# Proteome of CDX2-negative stromal cells microdissected from human colorectal adenomas without recurrence [1-243 of 3657]

FFPE colorectal adenomas with high-grade dysplasia were stained for the intestinal transcription factor CDX2. CDX2-negative cells of the stroma were selected by image analysis and collected by automated laser microdissection. The patients had no further neoplasm in the ten years after removal.

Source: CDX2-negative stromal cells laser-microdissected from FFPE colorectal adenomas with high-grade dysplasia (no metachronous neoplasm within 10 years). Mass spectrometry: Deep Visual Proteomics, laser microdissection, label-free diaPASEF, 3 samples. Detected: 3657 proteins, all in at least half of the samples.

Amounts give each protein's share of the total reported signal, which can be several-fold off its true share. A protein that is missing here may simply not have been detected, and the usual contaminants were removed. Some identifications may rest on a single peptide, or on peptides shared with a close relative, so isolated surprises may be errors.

| Gene name | Accession | Protein name | Share (%) |
| --- | --- | --- | --- |
| H2AZ1 | P0C0S5 | Histone H2A.Z | 5.8 |
| H2BC1 | Q96A08 | Histone H2B type 1-A | 4.1 |
| ACTB | P60709 | Actin, cytoplasmic 1 | 3.3 |
| H4C1 | P62805 | Histone H4 | 3.2 |
| HBB | P68871 | Hemoglobin subunit beta | 2.5 |
| HBA2 | G3V1N2 |  | 1.8 |
| ALB | P02768 | Albumin | 1.4 |
| H1-4 | P10412 | Histone H1.4 | 0.98 |
| HBA1 | P69905 | Hemoglobin subunit alpha | 0.84 |
| VIM | P08670 | Vimentin | 0.74 |
| KRT18 | P05783 | Keratin, type I cytoskeletal 18 | 0.69 |
| GAPDH | P04406 | Glyceraldehyde-3-phosphate dehydrogenase | 0.62 |
| TPM4 | P67936 | Tropomyosin alpha-4 chain | 0.6 |
| ACTG2 | P63267 | Actin, gamma-enteric smooth muscle | 0.57 |
| HSPA1A | P0DMV8 | Heat shock 70 kDa protein 1A | 0.56 |
| HSP90AB1 | P08238 | Heat shock protein HSP 90-beta | 0.51 |
| IGHA1 | P01876 | Immunoglobulin heavy constant alpha 1 | 0.5 |
| CFL1 | P23528 | Cofilin-1 | 0.49 |
| HSP90B1 | P14625 | Endoplasmin | 0.47 |
| H2BC12 | O60814 | Histone H2B type 1-K | 0.45 |
| TUBA1B | P68363 | Tubulin alpha-1B chain | 0.44 |
| HSPA5 | P11021 | Endoplasmic reticulum chaperone BiP | 0.43 |
| KRT8 | P05787 | Keratin, type II cytoskeletal 8 | 0.4 |
| IGKV3D-11 | A0A0A0MRZ8 | Immunoglobulin kappa variable 3D-11 | 0.38 |
| H1-5 | P16401 | Histone H1.5 | 0.37 |
| H3-7 | Q5TEC6 | Histone H3-7 | 0.37 |
| PKM | P14618 | Pyruvate kinase PKM | 0.37 |
| TUBB4B | P68371 | Tubulin beta-4B chain | 0.35 |
| PRDX1 | Q06830 | Peroxiredoxin-1 | 0.35 |
| UBC | F5H265 | Ubiquitin C | 0.34 |
| S100A6 | P06703 | Protein S100-A6 | 0.34 |
| H2BC18 | Q5QNW6 | Histone H2B type 2-F | 0.33 |
| PFN1 | P07737 | Profilin-1 | 0.32 |
| PTMA | P06454 | Prothymosin alpha | 0.29 |
| AGR2 | O95994 | Anterior gradient protein 2 homolog | 0.29 |
| H2AC4 | P04908 | Histone H2A type 1-B/E | 0.29 |
| ACTBL2 | Q562R1 | Beta-actin-like protein 2 | 0.28 |
| ATP5F1B | P06576 | ATP synthase F(1) complex subunit beta, mitochondrial | 0.28 |
| KRT19 | P08727 | Keratin, type I cytoskeletal 19 | 0.28 |
| HNRNPA2B1 | P22626 | Heterogeneous nuclear ribonucleoproteins A2/B1 | 0.28 |
| EPX | P11678 | Eosinophil peroxidase | 0.28 |
| LDHA | P00338 | L-lactate dehydrogenase A chain | 0.27 |
| PDIA3 | P30101 | Protein disulfide-isomerase A3 | 0.27 |
| CALM2 | F8WBR5 | Calmodulin 2 | 0.26 |
| YWHAE | P62258 | 14-3-3 protein epsilon | 0.25 |
| MYH9 | P35579 | Myosin-9 | 0.24 |
| ATP5F1A | P25705 | ATP synthase F(1) complex subunit alpha, mitochondrial | 0.23 |
| CALM1 | E7ETZ0 |  | 0.23 |
| ANXA5 | P08758 | Annexin A5 | 0.23 |
| HSPA8 | E9PN89 | Heat shock protein family A (Hsp70) member 8 | 0.23 |
| TAGLN2 | P37802 | Transgelin-2 | 0.22 |
| EEF2 | P13639 | Elongation factor 2 | 0.22 |
| COL6A1 | P12109 | Collagen alpha-1(VI) chain | 0.22 |
| HNRNPC | B4DY08 | Heterogeneous nuclear ribonucleoprotein C | 0.22 |
| COL6A3 | P12111 | Collagen alpha-3(VI) chain | 0.21 |
| IGKC | P01834 | Immunoglobulin kappa constant | 0.21 |
| PPIA | P62937 | Peptidyl-prolyl cis-trans isomerase A | 0.21 |
| ENO1 | P06733 | Alpha-enolase | 0.2 |
| ALDOA | P04075 | Fructose-bisphosphate aldolase A | 0.2 |
| PPIB | P23284 | Peptidyl-prolyl cis-trans isomerase B | 0.2 |
| SLC20A2 | Q08357 | Sodium-dependent phosphate transporter 2 | 0.19 |
| TXNDC5 | Q8NBS9 | Thioredoxin domain-containing protein 5 | 0.19 |
| ANXA2 | P07355 | Annexin A2 | 0.19 |
| LDHB | P07195 | L-lactate dehydrogenase B chain | 0.19 |
| TUFM | P49411 | Elongation factor Tu, mitochondrial | 0.18 |
| LMNA | P02545 | Prelamin-A/C | 0.18 |
| RPL24 | C9JNW5 | Large ribosomal subunit protein eL24 | 0.18 |
| TUBA4A | P68366 | Tubulin alpha-4A chain | 0.17 |
| CKB | P12277 | Creatine kinase B-type | 0.17 |
| COL1A1 | P02452 | Collagen alpha-1(I) chain | 0.17 |
| PRDX5 | P30044 | Peroxiredoxin-5, mitochondrial | 0.17 |
| MYL6B | P14649 | Myosin light chain 6B | 0.17 |
| COL6A2 | P12110 | Collagen alpha-2(VI) chain | 0.17 |
| ITPRID1 | A0A087WUB1 | Protein ITPRID1 | 0.17 |
| TUBB | P07437 | Tubulin beta chain | 0.17 |
| RAC1 | P63000 | Ras-related C3 botulinum toxin substrate 1 | 0.16 |
| RNASE3 | P12724 | Eosinophil cationic protein | 0.16 |
| SLC4A7 | Q9Y6M7 | Sodium bicarbonate cotransporter 3 | 0.16 |
| EIF4A2 | Q14240 | Eukaryotic initiation factor 4A-II | 0.16 |
| HP | P00738 | Haptoglobin | 0.16 |
| LCP1 | P13796 | Plastin-2 | 0.16 |
| TPI1 | P60174 | Triosephosphate isomerase | 0.16 |
| IGHA2 | P01877 | Immunoglobulin heavy constant alpha 2 | 0.15 |
| TGFBI | Q15582 | Transforming growth factor-beta-induced protein ig-h3 | 0.15 |
| MYL6 | P60660 | Myosin light polypeptide 6 | 0.15 |
| ARPC3 | O15145 | Actin-related protein 2/3 complex subunit 3 | 0.15 |
| HBD | P02042 | Hemoglobin subunit delta | 0.15 |
| FLNA | P21333 | Filamin-A | 0.15 |
| MZB1 | Q8WU39 | Marginal zone B- and B1-cell-specific protein | 0.15 |
| AFG2B | Q9BVQ7 | ATPase family gene 2 protein homolog B | 0.14 |
| PPA1 | Q15181 | Inorganic pyrophosphatase | 0.14 |
| ZNF574 | A0A0C4DFM2 | Zinc finger protein 574 | 0.13 |
| RPSA | P08865 | Small ribosomal subunit protein uS2 | 0.13 |
| SUB1 | P53999 | Activated RNA polymerase II transcriptional coactivator p15 | 0.13 |
| RPL23A | A8MUS3 | Large ribosomal subunit protein uL23 | 0.13 |
| IGKV3-7 | A0A075B6H7 | Probable non-functional immunoglobulin kappa variable 3-7 | 0.13 |
| MT-CO2 | P00403 | Cytochrome c oxidase subunit 2 | 0.13 |
| ACTN4 | O43707 | Alpha-actinin-4 | 0.13 |
| RACK1 | D6RHH4 | Small ribosomal subunit protein RACK1 | 0.12 |
| SRSF4 | Q08170 | Serine/arginine-rich splicing factor 4 | 0.12 |
| VCL | P18206 | Vinculin | 0.12 |
| URGCP | Q8TCY9 | Up-regulator of cell proliferation | 0.12 |
| PHB1 | P35232 | Prohibitin 1 | 0.12 |
| IGHG1 | P01857 | Immunoglobulin heavy constant gamma 1 | 0.12 |
| JCHAIN | P01591 | Immunoglobulin J chain | 0.12 |
| CLIC1 | O00299 | Chloride intracellular channel protein 1 | 0.12 |
| RNH1 | P13489 | Ribonuclease inhibitor | 0.12 |
| TUBA3E | Q6PEY2 | Tubulin alpha-3E chain | 0.12 |
| IQGAP1 | P46940 | Ras GTPase-activating-like protein IQGAP1 | 0.12 |
| EEF1G | P26641 | Elongation factor 1-gamma | 0.12 |
| RPL15 | P61313 | Large ribosomal subunit protein eL15 | 0.12 |
| NCL | P19338 | Nucleolin | 0.11 |
| DAD1 | P61803 | Dolichyl-diphosphooligosaccharide--protein glycosyltransferase subunit DAD1 | 0.11 |
| H2BC20P | Q6DN03 | Putative histone H2B type 2-C | 0.11 |
| NUP205 | Q92621 | Nuclear pore complex protein Nup205 | 0.11 |
| HNRNPU | Q00839 | Heterogeneous nuclear ribonucleoprotein U | 0.11 |
| TXN | P10599 | Thioredoxin | 0.11 |
| LGALS4 | P56470 | Galectin-4 | 0.11 |
| TPM3 | A0A087WWU8 | Tropomyosin 3 | 0.11 |
| HNRNPA1 | P09651 | Heterogeneous nuclear ribonucleoprotein A1 | 0.11 |
| GANAB | Q14697 | Neutral alpha-glucosidase AB | 0.11 |
| P4HB | P07237 | Protein disulfide-isomerase | 0.11 |
| SRSF3 | P84103 | Serine/arginine-rich splicing factor 3 | 0.11 |
| LMNB1 | P20700 | Lamin-B1 | 0.11 |
| NONO | Q15233 | Non-POU domain-containing octamer-binding protein | 0.11 |
| SPATA20 | A0A0U1RRL8 | Spermatogenesis-associated protein 20 | 0.11 |
| RPL10A | P62906 | Large ribosomal subunit protein uL1 | 0.11 |
| IGKV3-20 | P01619 | Immunoglobulin kappa variable 3-20 | 0.11 |
| FABP5 | Q01469 | Fatty acid-binding protein 5 | 0.1 |
| KLKB1 | H0YAC1 |  | 0.1 |
| NLN | Q9BYT8 | Neurolysin, mitochondrial | 0.1 |
| COL2A1 | P02458 | Collagen alpha-1(II) chain | 0.1 |
| MSN | P26038 | Moesin | 0.1 |
| CORO1A | P31146 | Coronin-1A | 0.1 |
| HNRNPK | P61978 | Heterogeneous nuclear ribonucleoprotein K | 0.1 |
| DDX39A | O00148 | ATP-dependent RNA helicase DDX39A | 0.1 |
| RPL6 | Q02878 | Large ribosomal subunit protein eL6 | 0.099 |
| ACTR2 | P61160 | Actin-related protein 2 | 0.096 |
| FABP1 | P07148 | Fatty acid-binding protein, liver | 0.096 |
| LYZ | A0A0B4J259 | Lysozyme C | 0.096 |
| SLC25A3 | Q00325 | Solute carrier family 25 member 3 | 0.096 |
| YWHAZ | P63104 | 14-3-3 protein zeta/delta | 0.094 |
| RPL27A | P46776 | Large ribosomal subunit protein uL15 | 0.094 |
| POTEI | P0CG38 | POTE ankyrin domain family member I | 0.094 |
| S100A4 | P26447 | Protein S100-A4 | 0.094 |
| ANXA6 | P08133 | Annexin A6 | 0.093 |
| RPS9 | P46781 | Small ribosomal subunit protein uS4 | 0.093 |
| RPL13 | P26373 | Large ribosomal subunit protein eL13 | 0.092 |
| LASP1 | Q14847 | LIM and SH3 domain protein 1 | 0.091 |
| PDIA4 | P13667 | Protein disulfide-isomerase A4 | 0.091 |
| MDH2 | P40926 | Malate dehydrogenase, mitochondrial | 0.091 |
| ACTN1 | H9KV75 | F-actin cross-linking protein | 0.091 |
| SND1 | Q7KZF4 | Staphylococcal nuclease domain-containing protein 1 | 0.09 |
| CAP1 | Q01518 | Adenylyl cyclase-associated protein 1 | 0.09 |
| RPL18 | Q07020 | Large ribosomal subunit protein eL18 | 0.089 |
| RPS25 | P62851 | Small ribosomal subunit protein eS25 | 0.089 |
| HSP90AA1 | P07900 | Heat shock protein HSP 90-alpha | 0.089 |
| RPS3 | P23396 | Small ribosomal subunit protein uS3 | 0.088 |
| ARPC4 | P59998 | Actin-related protein 2/3 complex subunit 4 | 0.087 |
| UBE2N | P61088 | Ubiquitin-conjugating enzyme E2 N | 0.087 |
| TPM1 | Q6ZN40 | Tropomyosin 1 | 0.086 |
| PDIA6 | Q15084 | Protein disulfide-isomerase A6 | 0.086 |
| MDH1 | P40925 | Malate dehydrogenase, cytoplasmic | 0.086 |
| HNRNPM | P52272 | Heterogeneous nuclear ribonucleoprotein M | 0.085 |
| IDH1 | O75874 | Isocitrate dehydrogenase [NADP] cytoplasmic | 0.085 |
| GNAI2 | P04899 | Guanine nucleotide-binding protein G(i) subunit alpha-2 | 0.084 |
| VCP | P55072 | Transitional endoplasmic reticulum ATPase | 0.083 |
| FBN1 | P35555 | Fibrillin-1 | 0.082 |
| PRG2 | P13727 | Bone marrow proteoglycan | 0.082 |
| GPI | P06744 | Glucose-6-phosphate isomerase | 0.081 |
| HSPE1 | P61604 | 10 kDa heat shock protein, mitochondrial | 0.081 |
| RPL31 | P62899 | Large ribosomal subunit protein eL31 | 0.08 |
| ARF1 | P84077 | ADP-ribosylation factor 1 | 0.08 |
| EEF1A1P5 | Q5VTE0 | Putative elongation factor 1-alpha-like 3 | 0.08 |
| RPS6 | P62753 | Small ribosomal subunit protein eS6 | 0.08 |
| GSN | P06396 | Gelsolin | 0.08 |
| POTEF | A5A3E0 | POTE ankyrin domain family member F | 0.08 |
| PGK1 | P00558 | Phosphoglycerate kinase 1 | 0.079 |
| ATP1A1 | P05023 | Sodium/potassium-transporting ATPase subunit alpha-1 | 0.079 |
| PSMA4 | P25789 | Proteasome subunit alpha type-4 | 0.079 |
| H1-3 | P16402 | Histone H1.3 | 0.079 |
| HSPA9 | P38646 | Stress-70 protein, mitochondrial | 0.079 |
| LGALS1 | P09382 | Galectin-1 | 0.078 |
| ATP5PO | P48047 | ATP synthase peripheral stalk subunit OSCP, mitochondrial | 0.077 |
| SRI | C9J0K6 | Sorcin | 0.077 |
| TPSB2 | P20231 | Tryptase beta-2 | 0.076 |
| CTSG | P08311 | Cathepsin G | 0.076 |
| FGA | P02671 | Fibrinogen alpha chain | 0.076 |
| CAPZA1 | P52907 | F-actin-capping protein subunit alpha-1 | 0.075 |
| ARPC2 | O15144 | Actin-related protein 2/3 complex subunit 2 | 0.074 |
| SERINC3 | Q13530 | Serine incorporator 3 | 0.073 |
| CS | O75390 | Citrate synthase, mitochondrial | 0.073 |
| RAN | P62826 | GTP-binding nuclear protein Ran | 0.072 |
| RPL13A | P40429 | Large ribosomal subunit protein uL13 | 0.072 |
| PHB2 | Q99623 | Prohibitin-2 | 0.072 |
| DDX5 | P17844 | Probable ATP-dependent RNA helicase DDX5 | 0.071 |
| SYNCRIP | O60506 | Heterogeneous nuclear ribonucleoprotein Q | 0.071 |
| ANXA1 | P04083 | Annexin A1 | 0.071 |
| LRIG1 | Q96JA1 | Leucine-rich repeats and immunoglobulin-like domains protein 1 | 0.071 |
| S100P | P25815 | Protein S100-P | 0.07 |
| RPS2 | P15880 | Small ribosomal subunit protein uS5 | 0.07 |
| PPP3CC | P48454 | Serine/threonine-protein phosphatase 2B catalytic subunit gamma isoform | 0.07 |
| WDR1 | O75083 | WD repeat-containing protein 1 | 0.07 |
| MYO9B | Q13459 | Unconventional myosin-IXb | 0.07 |
| MAPK1 | P28482 | Mitogen-activated protein kinase 1 | 0.069 |
| APRT | P07741 | Adenine phosphoribosyltransferase | 0.069 |
| TKT | P29401 | Transketolase | 0.069 |
| TF | P02787 | Serotransferrin | 0.069 |
| PRDX3 | P30048 | Thioredoxin-dependent peroxide reductase, mitochondrial | 0.068 |
| PSME1 | Q06323 | Proteasome activator complex subunit 1 | 0.068 |
| A0A1B0GU03 | A0A1B0GU03 | Cathepsin D | 0.068 |
| SRSF2 | Q01130 | Serine/arginine-rich splicing factor 2 | 0.068 |
| XRCC5 | P13010 | X-ray repair cross-complementing protein 5 | 0.067 |
| GNAI3 | P08754 | Guanine nucleotide-binding protein G(i) subunit alpha-3 | 0.067 |
| PLEC | Q15149 | Plectin | 0.066 |
| GDI1 | P31150 | Rab GDP dissociation inhibitor alpha | 0.065 |
| RTN4 | Q9NQC3 | Reticulon-4 | 0.064 |
| RAB1A | P62820 | Ras-related protein Rab-1A | 0.064 |
| LTF | P02788 | Lactotransferrin | 0.064 |
| HSPD1 | P10809 | 60 kDa heat shock protein, mitochondrial | 0.063 |
| LMNB2 | Q03252 | Lamin-B2 | 0.063 |
| IGHG2 | P01859 | Immunoglobulin heavy constant gamma 2 | 0.063 |
| PRDX6 | P30041 | Peroxiredoxin-6 | 0.063 |
| PDLIM1 | O00151 | PDZ and LIM domain protein 1 | 0.062 |
| CALR | P27797 | Calreticulin | 0.062 |
| MVP | Q14764 | Major vault protein | 0.062 |
| CAPG | P40121 | Macrophage-capping protein | 0.062 |
| ATP1B1 | P05026 | Sodium/potassium-transporting ATPase subunit beta-1 | 0.062 |
| DDOST | P39656 | Dolichyl-diphosphooligosaccharide--protein glycosyltransferase 48 kDa subunit | 0.061 |
| SERPINA1 | P01009 | Alpha-1-antitrypsin | 0.061 |
| GSTO1 | P78417 | Glutathione S-transferase omega-1 | 0.061 |
| AK3 | Q9UIJ7 | GTP:AMP phosphotransferase AK3, mitochondrial | 0.06 |
| PRDX4 | Q13162 | Peroxiredoxin-4 | 0.06 |
| HLA-DPB1 | P04440 | HLA class II histocompatibility antigen, DP beta 1 chain | 0.06 |
| TCP1 | P17987 | T-complex protein 1 subunit alpha | 0.059 |
| RPS15A | P62244 | Small ribosomal subunit protein uS8 | 0.059 |
| MFHAS1 | Q9Y4C4 | Malignant fibrous histiocytoma-amplified sequence 1 | 0.059 |
| RPS14 | P62263 | Small ribosomal subunit protein uS11 | 0.059 |
| EEF1D | E9PRY8 | Elongation factor 1-delta | 0.059 |
| RPS18 | P62269 | Small ribosomal subunit protein uS13 | 0.059 |
| STIP1 | P31948 | Stress-induced-phosphoprotein 1 | 0.058 |
| SAMHD1 | Q9Y3Z3 | Deoxynucleoside triphosphate triphosphohydrolase SAMHD1 | 0.058 |
| MLEC | Q14165 | Malectin | 0.058 |

Vimentin, smooth-muscle gamma-actin, immunoglobulin A and kappa chains, and eosinophil peroxidase point to a mixed stroma of mesenchymal cells, plasma cells and eosinophils. Hemoglobin and albumin are abundant, reflecting blood and interstitial fluid in the lamina propria. Epithelial keratins and AGR2 are also present, so some neighbouring epithelium was captured.